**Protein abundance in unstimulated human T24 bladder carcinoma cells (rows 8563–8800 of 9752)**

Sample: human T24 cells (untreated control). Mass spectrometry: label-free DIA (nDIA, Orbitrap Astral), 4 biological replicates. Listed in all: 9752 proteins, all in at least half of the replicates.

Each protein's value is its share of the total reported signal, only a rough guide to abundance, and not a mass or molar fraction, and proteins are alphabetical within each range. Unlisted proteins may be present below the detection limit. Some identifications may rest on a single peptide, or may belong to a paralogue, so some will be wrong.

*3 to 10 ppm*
ALKBH1
ANKRD49
AOAH
APBA2
ARHGAP24
ARHGAP39
ARV1
ATP7B
B9D1
BBS1
BCL2L11
BNIP3
C15orf39
C2orf68
CABLES2
CAMKMT
CCNE2
CCNQ
CDIN1
CERCAM
CFAP251
CLDN12
CLIP4
CNK3/IPCEF1
CNTNAP2
CNTROB
COL1A1
COL4A1
COL4A6
CSGALNACT2
CYB5D2
DCLRE1C
DEGS1
DNAJC24
DNAL1
FAM13A
FAM89B
FANCE
FES
FURIN
GAS2L3
GPRC5B
GRAMD1B
GRK5
HOXA10
HOXC9
HPS4
ICA1
INTS6L
KCNMA1
KCTD20
KIAA0753
KIF3C
KLHL5
LACC1
LRRC7
MARCHF7
MEF2A
MIIP
MOSPD3
MSANTD3
MTERF1
MTURN
MTUS1
MX2
NAAA
NAV3
NDST2
NR1D2
NTN4
NUS1
ORMDL3
PCGF5
PEMT
PLEKHA8
POTEF
PPP1R3G
RECK
REXO1
RNF145
SAMD8
SATB2
SDK1
SERINC3
SESN1
SGSM3
SH2D5
SIX1
SLC15A3
SLC25A43
SLC35F5
SLC4A11
SLC50A1
SLC66A3
SMPDL3B
SNAPC1
SNRPB
SOS2
SOX7
SUCO
TBC1D12
TCF19
TCTN3
TENT4A
TMEM248
TMEM98
TOB1
USP31
USP43
USP9Y
VASN
WTIP
ZBED5
ZBTB39
ZDHHC12
ZKSCAN3
ZNF277
ZNF443
ZNF699
ZNF724
ZNF93

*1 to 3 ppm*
AASDH
ABHD18
ABTB2
ADRB2
ASNSD1
B9D2
BCDIN3D
BCL9
BMI1
C3orf49
CADM4
CCNL2
CDCA4
CEP112
CETN3
CFAP97
CNIH1
CSAD
CSPP1
DHX58
DNAAF9
DSEL
EEF1AKMT1
EOLA1
ERICH1
ESRRA
FAM204A
FAM222B
FASTK
FBXW5
FGFR3
FIGN
FOXJ2
GALNT14
GMCL1
GPATCH2L
HAUS7
HECA
HELB
HES1
HNMT
HOMER2
HOXA5
HPS1
JOSD1
KLF13
KLHL12
KMT2E
LAMA4
LMTK2
LYST
MAGEF1
MAP3K1
MKNK2
MXD4
NABP1
NKX2-5
P2RX4
PARD6A
PBX3
PCSK9
PDIK1L
PIGN
PJA1
PLXNB3
POC1B
POLR3GL
PORCN
PTGS2
RAB40C
RAPGEF3
RBM43
RBP7
RCHY1
REPS2
RGPD5
RNF11
SEMA3F
SENP5
SIAH1
SLC37A3
SLC38A9
SLC6A9
SMIM19
SNAPC2
SNRNP35
SOX8
SPRYD3
SRRD
SSH2
SSX2IP
STON2
SULT1A3/SULT1A4
TBC1D16
TEAD4
TFPI2
TMEM101
TMEM44
TNNT1
TPPP
TRAF1
TRAK1
TYSND1
UBALD2
UBN2
UBXN8
XPR1
ZDHHC8
ZFPM1
ZKSCAN4
ZNF205
ZNF276
ZNF696
ZNF703
ZNF771
ZNF845
ZSCAN2